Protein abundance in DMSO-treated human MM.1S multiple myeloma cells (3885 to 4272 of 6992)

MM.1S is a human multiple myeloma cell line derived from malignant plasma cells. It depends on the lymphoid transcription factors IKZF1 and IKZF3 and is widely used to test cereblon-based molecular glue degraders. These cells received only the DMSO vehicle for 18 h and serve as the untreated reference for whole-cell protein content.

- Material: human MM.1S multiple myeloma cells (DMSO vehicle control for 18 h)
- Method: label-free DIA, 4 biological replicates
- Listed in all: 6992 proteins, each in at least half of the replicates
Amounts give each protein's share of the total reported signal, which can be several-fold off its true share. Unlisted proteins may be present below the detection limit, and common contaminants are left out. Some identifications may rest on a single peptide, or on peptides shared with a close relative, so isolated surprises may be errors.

| rank | gene | protein name | share (ppm) |
| --- | --- | --- | --- |
| 3885 | JUP | Junction plakoglobin | 20 |
| 3886 | RER1 | Protein RER1 | 20 |
| 3887 | SETDB1 | Histone-lysine N-methyltransferase SETDB1 | 20 |
| 3888 | VPS35L | VPS35 endosomal protein-sorting factor-like | 20 |
| 3889 | MAPRE3 | Microtubule-associated protein RP/EB family member 3 | 20 |
| 3890 | MON2 | Protein MON2 homolog | 20 |
| 3891 | ERLEC1 | Endoplasmic reticulum lectin 1 | 20 |
| 3892 | TBCD | Tubulin-specific chaperone D | 20 |
| 3893 | VPS37A | Vacuolar protein sorting-associated protein 37A | 20 |
| 3894 | CDCA8 | Borealin | 20 |
| 3895 | MTR | Methionine synthase | 20 |
| 3896 | DSCC1 | Sister chromatid cohesion protein DCC1 | 20 |
| 3897 | FBXO2 | F-box only protein 2 | 20 |
| 3898 | ANKHD1 | Ankyrin repeat and KH domain-containing protein 1 | 20 |
| 3899 | E2F8 | Transcription factor E2F8 | 20 |
| 3900 | TRMT10A | tRNA methyltransferase 10 homolog A | 20 |
| 3901 | CD320 | CD320 antigen | 20 |
| 3902 | NSDHL | Sterol-4-alpha-carboxylate 3-dehydrogenase, decarboxylating | 20 |
| 3903 | TRIM65 | E3 ubiquitin-protein ligase TRIM65 | 20 |
| 3904 | SLC44A1 | Choline transporter-like protein 1 | 20 |
| 3905 | CEP44 | Centrosomal protein of 44 kDa | 20 |
| 3906 | IKBKB | Inhibitor of nuclear factor kappa-B kinase subunit beta | 20 |
| 3907 | HCCS | Holocytochrome c-type synthase | 20 |
| 3908 | ARHGAP17 | Rho GTPase-activating protein 17 | 20 |
| 3909 | UNC119B/UNC119 | Protein unc-119 homolog B | 20 |
| 3910 | ERCC1 | DNA excision repair protein ERCC-1 | 20 |
| 3911 | CD46 | Membrane cofactor protein | 20 |
| 3912 | DLGAP4 | Disks large-associated protein 4 | 19 |
| 3913 | RNF31 | E3 ubiquitin-protein ligase RNF31 | 19 |
| 3914 | TRNT1 | CCA tRNA nucleotidyltransferase 1, mitochondrial | 19 |
| 3915 | AGPAT5 | 1-acyl-sn-glycerol-3-phosphate acyltransferase epsilon | 19 |
| 3916 | ZFAND5 | AN1-type zinc finger protein 5 | 19 |
| 3917 | COG2 | Conserved oligomeric Golgi complex subunit 2 | 19 |
| 3918 | UPP1 | Uridine phosphorylase 1 | 19 |
| 3919 | LIPA | Lysosomal acid lipase/cholesteryl ester hydrolase | 19 |
| 3920 | KRIT1 | Krev interaction trapped protein 1 | 19 |
| 3921 | MME | Neprilysin | 19 |
| 3922 | EVI2B | Protein EVI2B | 19 |
| 3923 | HTT | Huntingtin | 19 |
| 3924 | ECD | Protein ecdysoneless homolog | 19 |
| 3925 | HERC2 | E3 ubiquitin-protein ligase HERC2 | 19 |
| 3926 | RAB3D/RAB3B/RAB3C | Ras-related protein Rab-3D | 19 |
| 3927 | NADK | NAD kinase | 19 |
| 3928 | WDR91 | WD repeat-containing protein 91 | 19 |
| 3929 | USP48 | Ubiquitin carboxyl-terminal hydrolase 48 | 19 |
| 3930 | FLOT2 | Flotillin-2 | 19 |
| 3931 | NSMAF | Protein FAN | 19 |
| 3932 | DNAJC21 | DnaJ homolog subfamily C member 21 | 19 |
| 3933 | DNAJC17 | DnaJ homolog subfamily C member 17 | 19 |
| 3934 | MFN1 | Mitofusin-1 | 19 |
| 3935 | BLOC1S5 | Biogenesis of lysosome-related organelles complex 1 subunit 5 | 19 |
| 3936 | SELENOO | Protein adenylyltransferase SelO, mitochondrial | 19 |
| 3937 | CXXC1 | CXXC-type zinc finger protein 1 | 19 |
| 3938 | GLUL | Glutamine synthetase | 19 |
| 3939 | RNF7 | RING-box protein 2 | 19 |
| 3940 | ANKRD39 | Ankyrin repeat domain-containing protein 39 | 19 |
| 3941 | COG1 | Conserved oligomeric Golgi complex subunit 1 | 19 |
| 3942 | DIAPH2 | Protein diaphanous homolog 2 | 19 |
| 3943 | ZNF592 | Zinc finger protein 592 | 19 |
| 3944 | GGPS1 | Geranylgeranyl pyrophosphate synthase | 19 |
| 3945 | ISCA1 | Iron-sulfur cluster assembly 1 homolog, mitochondrial | 19 |
| 3946 | JMJD4 | 2-oxoglutarate and iron-dependent oxygenase JMJD4 | 19 |
| 3947 | CUX2/CUX1 | Homeobox protein cut-like 2 | 19 |
| 3948 | SMG7 | Nonsense-mediated mRNA decay factor SMG7 | 19 |
| 3949 | KIN | DNA/RNA-binding protein KIN17 | 19 |
| 3950 | ZNHIT6 | Box C/D snoRNA protein 1 | 19 |
| 3951 | FPGS | Folylpolyglutamate synthase, mitochondrial | 19 |
| 3952 | ELOA | Elongin-A | 19 |
| 3953 | HERC4 | Probable E3 ubiquitin-protein ligase HERC4 | 19 |
| 3954 | SEPTIN10 | Septin-10 | 19 |
| 3955 | CDCA7L | Cell division cycle-associated 7-like protein | 19 |
| 3956 | KBTBD8 | Kelch repeat and BTB domain-containing protein 8 | 19 |
| 3957 | ING3 | Inhibitor of growth protein 3 | 19 |
| 3958 | UBA7 | Ubiquitin-like modifier-activating enzyme 7 | 19 |
| 3959 | COG7 | Conserved oligomeric Golgi complex subunit 7 | 19 |
| 3960 | SWAP70 | Switch-associated protein 70 | 19 |
| 3961 | ZC3H7A | Zinc finger CCCH domain-containing protein 7A | 19 |
| 3962 | PRC1 | Protein regulator of cytokinesis 1 | 19 |
| 3963 | OTUD5 | OTU domain-containing protein 5 | 19 |
| 3964 | CDYL | Chromodomain Y-like protein | 19 |
| 3965 | HDAC6 | Protein deacetylase HDAC6 | 19 |
| 3966 | SAP30 | Histone deacetylase complex subunit SAP30 | 19 |
| 3967 | PLCB3 | 1-phosphatidylinositol 4,5-bisphosphate phosphodiesterase beta-3 | 19 |
| 3968 | TAF12 | Transcription initiation factor TFIID subunit 12 | 19 |
| 3969 | TANGO2 | Transport and Golgi organization protein 2 homolog | 19 |
| 3970 | CFDP1 | Craniofacial development protein 1 | 19 |
| 3971 | WDR89 | WD repeat-containing protein 89 | 19 |
| 3972 | RPTOR | Regulatory-associated protein of mTOR | 19 |
| 3973 | CIR1 | Corepressor interacting with RBPJ 1 | 19 |
| 3974 | DICER1 | Endoribonuclease Dicer | 19 |
| 3975 | USP27X/USP22 | Ubiquitin carboxyl-terminal hydrolase 27 | 19 |
| 3976 | PAM16 | Mitochondrial import inner membrane translocase subunit TIM16 | 19 |
| 3977 | FKBP11 | Peptidyl-prolyl cis-trans isomerase FKBP11 | 19 |
| 3978 | PDK3 | [Pyruvate dehydrogenase (acetyl-transferring)] kinase isozyme 3, mitochondrial | 19 |
| 3979 | SECISBP2L | Selenocysteine insertion sequence-binding protein 2-like | 19 |
| 3980 | THADA | tRNA (32-2'-O)-methyltransferase regulator THADA | 19 |
| 3981 | HDAC4 | Histone deacetylase 4 | 19 |
| 3982 | INCENP | Inner centromere protein | 19 |
| 3983 | DHRS1 | Dehydrogenase/reductase SDR family member 1 | 19 |
| 3984 | UBP1 | Upstream-binding protein 1 | 19 |
| 3985 | DPM3 | Dolichol-phosphate mannosyltransferase subunit 3 | 19 |
| 3986 | F13A1 | Coagulation factor XIII A chain | 19 |
| 3987 | FNBP1 | Formin-binding protein 1 | 19 |
| 3988 | ROMO1 | Reactive oxygen species modulator 1 | 19 |
| 3989 | ADO | 2-aminoethanethiol dioxygenase | 19 |
| 3990 | EGLN1 | Egl nine homolog 1 | 19 |
| 3991 | SCAMP2 | Secretory carrier-associated membrane protein 2 | 19 |
| 3992 | COQ7 | NADPH-dependent 3-demethoxyubiquinone 3-hydroxylase, mitochondrial | 19 |
| 3993 | PTPN12 | Tyrosine-protein phosphatase non-receptor type 12 | 19 |
| 3994 | TAF6L | TAF6-like RNA polymerase II p300/CBP-associated factor-associated factor 65 kDa subunit 6L | 19 |
| 3995 | HERC1 | Probable E3 ubiquitin-protein ligase HERC1 | 19 |
| 3996 | GTF2E2 | Transcription initiation factor IIE subunit beta | 19 |
| 3997 | RFC1 | Replication factor C subunit 1 | 19 |
| 3998 | TUBGCP6 | Gamma-tubulin complex component 6 | 19 |
| 3999 | RBL1 | Retinoblastoma-like protein 1 | 19 |
| 4000 | SAT2 | Thialysine N-epsilon-acetyltransferase | 19 |
| 4001 | THTPA | Thiamine-triphosphatase | 19 |
| 4002 | EWSR1 | RNA-binding protein EWS | 19 |
| 4003 | CHUK | Inhibitor of nuclear factor kappa-B kinase subunit alpha | 19 |
| 4004 | DHX29 | ATP-dependent RNA helicase DHX29 | 19 |
| 4005 | ARB2A | Cotranscriptional regulator ARB2A | 18 |
| 4006 | SETD2 | Histone-lysine N-methyltransferase SETD2 | 18 |
| 4007 | CTU2 | Cytoplasmic tRNA 2-thiolation protein 2 | 18 |
| 4008 | POLD4 | DNA polymerase delta subunit 4 | 18 |
| 4009 | GALNT2 | Polypeptide N-acetylgalactosaminyltransferase 2 | 18 |
| 4010 | CCDC32 | Coiled-coil domain-containing protein 32 | 18 |
| 4011 | AP3M2 | AP-3 complex subunit mu-2 | 18 |
| 4012 | RBM38 | RNA-binding protein 38 | 18 |
| 4013 | NCOA6 | Nuclear receptor coactivator 6 | 18 |
| 4014 | CROCC | Rootletin | 18 |
| 4015 | IFT74 | Intraflagellar transport protein 74 homolog | 18 |
| 4016 | OAS2 | 2'-5'-oligoadenylate synthase 2 | 18 |
| 4017 | GPSM3 | G-protein-signaling modulator 3 | 18 |
| 4018 | GRPEL2 | GrpE protein homolog 2, mitochondrial | 18 |
| 4019 | GPATCH1 | G patch domain-containing protein 1 | 18 |
| 4020 | TMEM192 | Transmembrane protein 192 | 18 |
| 4021 | LIMA1 | LIM domain and actin-binding protein 1 | 18 |
| 4022 | TRPT1 | tRNA 2'-phosphotransferase 1 | 18 |
| 4023 | C1orf50 | Uncharacterized protein C1orf50 | 18 |
| 4024 | TMX3 | Protein disulfide-isomerase TMX3 | 18 |
| 4025 | CD28 | T-cell-specific surface glycoprotein CD28 | 18 |
| 4026 | NHLRC3 | NHL repeat-containing protein 3 | 18 |
| 4027 | CBLB | E3 ubiquitin-protein ligase CBL-B | 18 |
| 4028 | HPS3 | BLOC-2 complex member HPS3 | 18 |
| 4029 | IREB2 | Iron-responsive element-binding protein 2 | 18 |
| 4030 | ZWILCH | Protein zwilch homolog | 18 |
| 4031 | PDF | Peptide deformylase, mitochondrial | 18 |
| 4032 | RPP38 | Ribonuclease P protein subunit p38 | 18 |
| 4033 | MIA3 | Transport and Golgi organization protein 1 homolog | 18 |
| 4034 | MAF | Transcription factor Maf | 18 |
| 4035 | ARHGAP15 | Rho GTPase-activating protein 15 | 18 |
| 4036 | PPFIBP1/PPFIBP2 | Liprin-beta-1 | 18 |
| 4037 | MRM1 | rRNA methyltransferase 1, mitochondrial | 18 |
| 4038 | FAM133A/FAM133B | Protein FAM133A | 18 |
| 4039 | POLR3B | DNA-directed RNA polymerase III subunit RPC2 | 18 |
| 4040 | AFG3L2 | Mitochondrial inner membrane m-AAA protease component AFG3L2 | 18 |
| 4041 | ACTR8 | Actin-related protein 8 | 18 |
| 4042 | MT-CO2 | Cytochrome c oxidase subunit 2 | 18 |
| 4043 | HELZ | Probable helicase with zinc finger domain | 18 |
| 4044 | STT3B | Dolichyl-diphosphooligosaccharide--protein glycosyltransferase subunit STT3B | 18 |
| 4045 | TTC19 | Tetratricopeptide repeat protein 19, mitochondrial | 18 |
| 4046 | CEP43 | Centrosomal protein 43 | 18 |
| 4047 | INTS11 | Integrator complex subunit 11 | 18 |
| 4048 | RRAGB/RRAGA | Ras-related GTP-binding protein B | 18 |
| 4049 | JAKMIP1 | Janus kinase and microtubule-interacting protein 1 | 18 |
| 4050 | ERICH1 | Glutamate-rich protein 1 | 18 |
| 4051 | RGS10 | Regulator of G-protein signaling 10 | 18 |
| 4052 | SIRT1 | NAD-dependent protein deacetylase sirtuin-1 | 18 |
| 4053 | MBD2 | Methyl-CpG-binding domain protein 2 | 18 |
| 4054 | MARS2 | Methionine--tRNA ligase, mitochondrial | 18 |
| 4055 | NCKIPSD | NCK-interacting protein with SH3 domain | 18 |
| 4056 | FCHSD1 | F-BAR and double SH3 domains protein 1 | 18 |
| 4057 | TRMT11 | tRNA (guanine(10)-N(2))-methyltransferase TRMT11 | 18 |
| 4058 | RTN4 | Reticulon-4 | 18 |
| 4059 | MYCBP2 | RCR-type E3 ubiquitin transferase | 18 |
| 4060 | MAP4K4/MINK1 | Mitogen-activated protein kinase kinase kinase kinase 4 | 18 |
| 4061 | MPDU1 | Mannose-P-dolichol utilization defect 1 protein | 18 |
| 4062 | VWA8 | von Willebrand factor A domain-containing protein 8 | 18 |
| 4063 | TCP11L1 | T-complex protein 11-like protein 1 | 18 |
| 4064 | BCOR | BCL-6 corepressor | 18 |
| 4065 | CHTF18 | Chromosome transmission fidelity protein 18 homolog | 18 |
| 4066 | TTC33 | Tetratricopeptide repeat protein 33 | 18 |
| 4067 | BPHL | Serine hydrolase BPHL | 18 |
| 4068 | HIF1AN | Hypoxia-inducible factor 1-alpha inhibitor | 18 |
| 4069 | PRDM1 | PR domain zinc finger protein 1 | 18 |
| 4070 | CREBBP | CREB-binding protein | 18 |
| 4071 | ISG20L2 | Interferon-stimulated 20 kDa exonuclease-like 2 | 18 |
| 4072 | TBL2 | Transducin beta-like protein 2 | 18 |
| 4073 | COQ3 | Ubiquinone biosynthesis O-methyltransferase, mitochondrial | 18 |
| 4074 | UQCRQ | Cytochrome b-c1 complex subunit 8 | 18 |
| 4075 | MAPK7 | Mitogen-activated protein kinase 7 | 18 |
| 4076 | SMARCC2 | SWI/SNF complex subunit SMARCC2 | 18 |
| 4077 | GPR180 | Integral membrane protein GPR180 | 18 |
| 4078 | PI4K2A | Phosphatidylinositol 4-kinase type 2-alpha | 18 |
| 4079 | CYB5B | Cytochrome b5 type B | 18 |
| 4080 | HELZ2 | 3'-5' exoribonuclease HELZ2 | 18 |
| 4081 | PXN | Paxillin | 18 |
| 4082 | NDUFAF8 | NADH dehydrogenase [ubiquinone] 1 alpha subcomplex assembly factor 8 | 18 |
| 4083 | ARFGAP3 | ADP-ribosylation factor GTPase-activating protein 3 | 18 |
| 4084 | ZNF574 | Zinc finger protein 574 | 18 |
| 4085 | FIG4 | Polyphosphoinositide phosphatase | 18 |
| 4086 | CDC45 | Cell division control protein 45 homolog | 18 |
| 4087 | RNASET2 | Ribonuclease T2 | 18 |
| 4088 | YIPF3 | Protein YIPF3 | 18 |
| 4089 | NUB1 | NEDD8 ultimate buster 1 | 18 |
| 4090 | CDKN1B | Cyclin-dependent kinase inhibitor 1B | 18 |
| 4091 | CGAS | Cyclic GMP-AMP synthase | 18 |
| 4092 | CEP170 | Centrosomal protein of 170 kDa | 18 |
| 4093 | SELENOH | Selenoprotein H | 18 |
| 4094 | FCSK | L-fucose kinase | 18 |
| 4095 | KIF23 | Kinesin-like protein KIF23 | 18 |
| 4096 | MTRR | Methionine synthase reductase | 18 |
| 4097 | ANAPC16 | Anaphase-promoting complex subunit 16 | 18 |
| 4098 | OXNAD1 | Oxidoreductase NAD-binding domain-containing protein 1 | 18 |
| 4099 | HARS2 | Histidine--tRNA ligase, mitochondrial | 18 |
| 4100 | RANGRF | Ran guanine nucleotide release factor | 18 |
| 4101 | GATB | Glutamyl-tRNA(Gln) amidotransferase subunit B, mitochondrial | 18 |
| 4102 | CD99L2 | CD99 antigen-like protein 2 | 18 |
| 4103 | BANP | Protein BANP | 17 |
| 4104 | COLGALT1 | Procollagen galactosyltransferase 1 | 17 |
| 4105 | NUP42 | Nucleoporin NUP42 | 17 |
| 4106 | TM9SF2 | Transmembrane 9 superfamily member 2 | 17 |
| 4107 | TM9SF4 | Transmembrane 9 superfamily member 4 | 17 |
| 4108 | ACAD10 | Acyl-CoA dehydrogenase family member 10 | 17 |
| 4109 | HMGXB4 | HMG domain-containing protein 4 | 17 |
| 4110 | GK/GK3 | Glycerol kinase | 17 |
| 4111 | ALG5 | Dolichyl-phosphate beta-glucosyltransferase | 17 |
| 4112 | TRIM24 | Transcription intermediary factor 1-alpha | 17 |
| 4113 | PANK2/PANK3 | Pantothenate kinase 2, mitochondrial | 17 |
| 4114 | POLR3K | DNA-directed RNA polymerase III subunit RPC10 | 17 |
| 4115 | ACSL3 | Fatty acid CoA ligase Acsl3 | 17 |
| 4116 | DVL2/DVL3 | Segment polarity protein dishevelled homolog DVL-2 | 17 |
| 4117 | CRYBG3 | Very large A-kinase anchor protein | 17 |
| 4118 | SMG1 | Serine/threonine-protein kinase SMG1 | 17 |
| 4119 | CASC3 | Protein CASC3 | 17 |
| 4120 | CENPM | Centromere protein M | 17 |
| 4121 | OAS3 | 2'-5'-oligoadenylate synthase 3 | 17 |
| 4122 | RICTOR | Rapamycin-insensitive companion of mTOR | 17 |
| 4123 | IVNS1ABP | Influenza virus NS1A-binding protein | 17 |
| 4124 | KIAA0930 | Uncharacterized protein KIAA0930 | 17 |
| 4125 | CDK13 | Cyclin-dependent kinase 13 | 17 |
| 4126 | CXXC4 | CXXC-type zinc finger protein 4 | 17 |
| 4127 | CETN2 | Centrin-2 | 17 |
| 4128 | NEDD1 | Protein NEDD1 | 17 |
| 4129 | STAT5B | Signal transducer and activator of transcription 5B | 17 |
| 4130 | GPCPD1 | Glycerophosphocholine phosphodiesterase GPCPD1 | 17 |
| 4131 | CEP41 | Centrosomal protein of 41 kDa | 17 |
| 4132 | PTPN18 | Tyrosine-protein phosphatase non-receptor type 18 | 17 |
| 4133 | COX6A1 | Cytochrome c oxidase subunit 6A1, mitochondrial | 17 |
| 4134 | APC | Adenomatous polyposis coli protein | 17 |
| 4135 | VTI1A | Vesicle transport through interaction with t-SNAREs homolog 1A | 17 |
| 4136 | APTX | Aprataxin | 17 |
| 4137 | PHF20L1 | PHD finger protein 20-like protein 1 | 17 |
| 4138 | PDRG1 | p53 and DNA damage-regulated protein 1 | 17 |
| 4139 | KCTD10 | BTB/POZ domain-containing adapter for CUL3-mediated RhoA degradation protein 3 | 17 |
| 4140 | ZMYM3 | Zinc finger MYM-type protein 3 | 17 |
| 4141 | PPP1R21 | Protein phosphatase 1 regulatory subunit 21 | 17 |
| 4142 | PODXL | Podocalyxin | 17 |
| 4143 | ZMIZ2 | Zinc finger MIZ domain-containing protein 2 | 17 |
| 4144 | ABCD3 | ATP-binding cassette sub-family D member 3 | 17 |
| 4145 | FAM118B | Protein FAM118B | 17 |
| 4146 | ITPK1 | Inositol-tetrakisphosphate 1-kinase | 17 |
| 4147 | CC2D1B | Coiled-coil and C2 domain-containing protein 1B | 17 |
| 4148 | TRIM32 | E3 ubiquitin-protein ligase TRIM32 | 17 |
| 4149 | IRS1 | Insulin receptor substrate 1 | 17 |
| 4150 | ESS2 | Splicing factor ESS-2 homolog | 17 |
| 4151 | SDF4 | 45 kDa calcium-binding protein | 17 |
| 4152 | KIF16B | Kinesin-like protein KIF16B | 17 |
| 4153 | NSMCE4A | Non-structural maintenance of chromosomes element 4 homolog A | 17 |
| 4154 | TELO2 | Telomere length regulation protein TEL2 homolog | 17 |
| 4155 | LRIF1 | Ligand-dependent nuclear receptor-interacting factor 1 | 17 |
| 4156 | CWF19L2 | CWF19-like protein 2 | 17 |
| 4157 | ZDHHC13 | Palmitoyltransferase ZDHHC13 | 17 |
| 4158 | DPCD | Protein DPCD | 17 |
| 4159 | IMPA2 | Inositol monophosphatase 2 | 17 |
| 4160 | ZHX2 | Zinc fingers and homeoboxes protein 2 | 17 |
| 4161 | SRCAP | Helicase SRCAP | 17 |
| 4162 | TMEM87A | Transmembrane protein 87A | 17 |
| 4163 | GLRX2 | Glutaredoxin-2, mitochondrial | 17 |
| 4164 | AURKA | Aurora kinase A | 17 |
| 4165 | CASP9 | Caspase-9 | 17 |
| 4166 | TPRG1L | Tumor protein p63-regulated gene 1-like protein | 17 |
| 4167 | ATAD1 | Outer mitochondrial transmembrane helix translocase | 17 |
| 4168 | WRAP53 | Telomerase Cajal body protein 1 | 17 |
| 4169 | LACTB | Serine beta-lactamase-like protein LACTB, mitochondrial | 17 |
| 4170 | COTL1 | Coactosin-like protein | 17 |
| 4171 | CNTROB | Centrobin | 17 |
| 4172 | MTIF2 | Translation initiation factor IF-2, mitochondrial | 17 |
| 4173 | DLG3 | Disks large homolog 3 | 17 |
| 4174 | ARMCX3 | Armadillo repeat-containing X-linked protein 3 | 17 |
| 4175 | CWC22 | Pre-mRNA-splicing factor CWC22 homolog | 17 |
| 4176 | TAMM41 | Phosphatidate cytidylyltransferase, mitochondrial | 17 |
| 4177 | TMEM131 | Transmembrane protein 131 | 17 |
| 4178 | SRFBP1 | Serum response factor-binding protein 1 | 17 |
| 4179 | RHOH | Rho-related GTP-binding protein RhoH | 17 |
| 4180 | CENPX | Centromere protein X | 17 |
| 4181 | SUMF1 | Formylglycine-generating enzyme | 17 |
| 4182 | TCF20 | Transcription factor 20 | 17 |
| 4183 | RBM15B | Putative RNA-binding protein 15B | 17 |
| 4184 | AFG2B | ATPase family gene 2 protein homolog B | 17 |
| 4185 | RAB10 | Ras-related protein Rab-10 | 17 |
| 4186 | TAP1 | Antigen peptide transporter 1 | 17 |
| 4187 | ZDHHC5 | Palmitoyltransferase ZDHHC5 | 17 |
| 4188 | ELF2 | ETS-related transcription factor Elf-2 | 17 |
| 4189 | PUS3 | tRNA pseudouridine(38/39) synthase | 17 |
| 4190 | MTMR12 | Myotubularin-related protein 12 | 17 |
| 4191 | IKZF1 | DNA-binding protein Ikaros | 17 |
| 4192 | GATC | Glutamyl-tRNA(Gln) amidotransferase subunit C, mitochondrial | 17 |
| 4193 | RSBN1L | Lysine-specific demethylase RSBN1L | 17 |
| 4194 | ATP13A1 | Endoplasmic reticulum transmembrane helix translocase | 17 |
| 4195 | GLTP | Glycolipid transfer protein | 17 |
| 4196 | URGCP | Up-regulator of cell proliferation | 17 |
| 4197 | PLEKHA3 | Pleckstrin homology domain-containing family A member 3 | 17 |
| 4198 | RSBN1 | Lysine-specific demethylase 9 | 17 |
| 4199 | RIOK3 | Serine/threonine-protein kinase RIO3 | 17 |
| 4200 | CINP | Cyclin-dependent kinase 2-interacting protein | 17 |
| 4201 | PRPF18 | Pre-mRNA-splicing factor 18 | 17 |
| 4202 | ATR | Serine/threonine-protein kinase ATR | 17 |
| 4203 | CAAP1 | Caspase activity and apoptosis inhibitor 1 | 17 |
| 4204 | ST14 | Suppressor of tumorigenicity 14 protein | 17 |
| 4205 | ZNRF2 | E3 ubiquitin-protein ligase ZNRF2 | 17 |
| 4206 | GOLGA8J/GOLGA8K/GOLGA8T | Golgin subfamily A member 8J | 17 |
| 4207 | CRYZL1 | Quinone oxidoreductase-like protein 1 | 17 |
| 4208 | CLSPN | Claspin | 17 |
| 4209 | TBC1D24 | TBC1 domain family member 24 | 17 |
| 4210 | TUT1 | Speckle targeted PIP5K1A-regulated poly(A) polymerase | 17 |
| 4211 | STRIP1 | Striatin-interacting protein 1 | 17 |
| 4212 | PIAS1 | E3 SUMO-protein ligase PIAS1 | 17 |
| 4213 | SRXN1 | Sulfiredoxin-1 | 17 |
| 4214 | MPRIP | Myosin phosphatase Rho-interacting protein | 17 |
| 4215 | PDCL | Phosducin-like protein | 17 |
| 4216 | PTPRA | Receptor-type tyrosine-protein phosphatase alpha | 17 |
| 4217 | PPP4R1 | Serine/threonine-protein phosphatase 4 regulatory subunit 1 | 17 |
| 4218 | ARRB2 | Beta-arrestin-2 | 17 |
| 4219 | GINS4 | DNA replication complex GINS protein SLD5 | 17 |
| 4220 | KIF20A | Kinesin-like protein KIF20A | 17 |
| 4221 | HECTD1 | E3 ubiquitin-protein ligase HECTD1 | 17 |
| 4222 | KANK4/KANK2 | KN motif and ankyrin repeat domain-containing protein 4 | 17 |
| 4223 | ELP5 | Elongator complex protein 5 | 17 |
| 4224 | TMEM11 | Transmembrane protein 11, mitochondrial | 17 |
| 4225 | GEMIN2 | Gem-associated protein 2 | 17 |
| 4226 | BRD3 | Bromodomain-containing protein 3 | 17 |
| 4227 | ABHD12 | Lysophosphatidylserine lipase ABHD12 | 17 |
| 4228 | STRN3 | Striatin-3 | 17 |
| 4229 | GPN2 | GPN-loop GTPase 2 | 16 |
| 4230 | LIN54 | Protein lin-54 homolog | 16 |
| 4231 | PHF10 | PHD finger protein 10 | 16 |
| 4232 | NSUN6 | tRNA (cytosine(72)-C(5))-methyltransferase NSUN6 | 16 |
| 4233 | POM121 | Nuclear envelope pore membrane protein POM 121 | 16 |
| 4234 | EED | Polycomb protein EED | 16 |
| 4235 | ETV6 | Transcription factor ETV6 | 16 |
| 4236 | COQ5 | 2-methoxy-6-polyprenyl-1,4-benzoquinol methylase, mitochondrial | 16 |
| 4237 | MAU2 | MAU2 chromatid cohesion factor homolog | 16 |
| 4238 | SULF2 | Extracellular sulfatase Sulf-2 | 16 |
| 4239 | CLK3 | Dual specificity protein kinase CLK3 | 16 |
| 4240 | TIMP2 | Metalloproteinase inhibitor 2 | 16 |
| 4241 | SKA1 | SKA complex subunit 1 | 16 |
| 4242 | MRFAP1 | MORF4 family-associated protein 1 | 16 |
| 4243 | TMEM70 | Transmembrane protein 70, mitochondrial | 16 |
| 4244 | R3HDM1 | R3H domain-containing protein 1 | 16 |
| 4245 | PHIP/BRWD1 | PH-interacting protein | 16 |
| 4246 | SLC7A5 | Large neutral amino acids transporter small subunit 1 | 16 |
| 4247 | DUS2 | tRNA-dihydrouridine(20) synthase [NAD(P)+]-like | 16 |
| 4248 | SNX4 | Sorting nexin-4 | 16 |
| 4249 | HLCS | Biotin--protein ligase | 16 |
| 4250 | RNF2 | E3 ubiquitin-protein ligase RING2 | 16 |
| 4251 | BOLA1 | BolA-like protein 1 | 16 |
| 4252 | MAP1LC3B/MAP1LC3A/MAP1LC3B2 | Microtubule-associated protein 1 light chain 3 beta | 16 |
| 4253 | FKBP8 | Peptidyl-prolyl cis-trans isomerase FKBP8 | 16 |
| 4254 | MTERF3 | Transcription termination factor 3, mitochondrial | 16 |
| 4255 | TRMU | Mitochondrial tRNA-specific 2-thiouridylase 1 | 16 |
| 4256 | C1D | Nuclear nucleic acid-binding protein C1D | 16 |
| 4257 | ABCC11 | ATP-binding cassette sub-family C member 11 | 16 |
| 4258 | CENPT | Centromere protein T | 16 |
| 4259 | RAPH1 | Ras-associated and pleckstrin homology domains-containing protein 1 | 16 |
| 4260 | CYREN | Cell cycle regulator of non-homologous end joining | 16 |
| 4261 | CLU | Clusterin | 16 |
| 4262 | YRDC | Threonylcarbamoyl-AMP synthase | 16 |
| 4263 | FLCN | Folliculin | 16 |
| 4264 | N4BP1 | NEDD4-binding protein 1 | 16 |
| 4265 | RBMX2 | RNA-binding motif protein, X-linked 2 | 16 |
| 4266 | ARNT | Aryl hydrocarbon receptor nuclear translocator | 16 |
| 4267 | TAF2 | Transcription initiation factor TFIID subunit 2 | 16 |
| 4268 | PALLD | Palladin | 16 |
| 4269 | ERCC4 | DNA repair endonuclease XPF | 16 |
| 4270 | RAI14 | Ankycorbin | 16 |
| 4271 | NSD3 | Histone-lysine N-methyltransferase NSD3 | 16 |
| 4272 | MYO9B | Unconventional myosin-IXb | 16 |